Metabolic enzymes in c-Myc-transformed versus immortalized human TIG-3 fibroblasts

Human TIG-3 fibroblasts immortalized with hTERT and SV40 T antigens were further transformed by overexpressing the transcription factor c-Myc. Myc drives genes for growth, including ribosome biogenesis and nucleotide synthesis. A targeted panel of metabolic enzymes was quantified by MRM against heavy-labelled recombinant protein standards and compared with the immortalized parent line.

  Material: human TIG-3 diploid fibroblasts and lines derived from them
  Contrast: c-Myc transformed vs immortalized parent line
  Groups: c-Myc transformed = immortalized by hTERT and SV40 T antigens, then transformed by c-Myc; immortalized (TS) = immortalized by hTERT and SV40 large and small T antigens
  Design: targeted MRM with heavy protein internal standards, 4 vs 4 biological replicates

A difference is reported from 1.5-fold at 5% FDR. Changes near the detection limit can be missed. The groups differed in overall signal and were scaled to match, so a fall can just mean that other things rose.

Of 55 proteins compared, 5 were higher and 7 lower in “c-Myc transformed” than in “immortalized (TS)”.

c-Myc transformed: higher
Gene	Protein name	Fold	Replicates agreeing	q
CTH	Cystathionine gamma-lyase	3.6×	4/4	0.03
SORD	Sorbitol dehydrogenase	2.3×	4/4	2e-05
PRPS1	Ribose-phosphate pyrophosphokinase 1	2.3×	4/4	0.01
IMPDH1	Inosine-5'-monophosphate dehydrogenase 1	1.7×	4/4	0.001
LYPLA1	Acyl-protein thioesterase 1	1.5×	4/4	0.04

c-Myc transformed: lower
Symbol	Protein name	Fold	Replicates agreeing	q
IDH2	Isocitrate dehydrogenase [NADP], mitochondrial	4.5×	4/4	6e-06
PDE1C	Dual specificity calcium/calmodulin-dependent 3',5'-cyclic nucleotide phosphodiesterase 1C	3.5×	4/4	0.02
RRM2B	Ribonucleoside-diphosphate reductase subunit M2 B	3.3×	4/4	0.04
ARSA	Arylsulfatase A	1.8×	4/4	0.04
DCK	Deoxycytidine kinase	1.7×	4/4	0.001
GBA	glucosidase, beta, acid	1.5×	4/4	0.002

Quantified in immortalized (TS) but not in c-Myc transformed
Symbol	Protein	Replicates detected
NAPRT1	nicotinate phosphoribosyltransferase domain containing 1	4/4

PRPS1 and IMPDH1 rise, and both are rate-setting steps in purine nucleotide synthesis and recognized Myc targets. The transsulfuration enzyme CTH shows the largest increase, while mitochondrial IDH2 and RRM2B fall. NAPRT1 was not detected in the Myc-transformed cells.